Daphnia magna APZ42_028282 Signal recognition particle receptor subunit alpha

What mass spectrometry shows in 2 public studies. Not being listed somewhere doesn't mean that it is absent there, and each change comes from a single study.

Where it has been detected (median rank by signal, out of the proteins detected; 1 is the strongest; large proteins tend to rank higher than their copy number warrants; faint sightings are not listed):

gut | no. 1400 of 5000 (1 study)
whole body | no. 1400 of 4400 (1 study)
whole organism | no. 1200 of 2300 (1 study)